C4B63_21g38 Cilia- and flagella-associated protein 45 in Trypanosoma cruzi

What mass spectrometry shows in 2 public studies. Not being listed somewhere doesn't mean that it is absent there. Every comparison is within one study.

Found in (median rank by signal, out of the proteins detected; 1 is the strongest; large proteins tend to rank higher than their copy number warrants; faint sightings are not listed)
• cultured cells | no. 550 of 3200 (1 study)
• trypomastigotes | no. 500 of 2300 (1 study)
• cultured cells (Trypanosoma cruzi with Rattus norvegicus) | no. 650 of 3100 (1 study)

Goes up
• metacyclic trypomastigotes vs epimastigotes [Trypanosoma cruzi Sylvio X10 metacyclic trypomastigotes purified from culture vs Trypanosoma cruzi Sylvio X10 epimastigotes from axenic culture]: 2.2-fold (n=4)
• cell-derived trypomastigotes vs epimastigotes [Trypanosoma cruzi Sylvio X10 cell culture-derived trypomastigotes from infected H9-C2 cardiomyocyte cultures vs Trypanosoma cruzi Sylvio X10 epimastigotes from axenic culture]: 1.6-fold (n=4)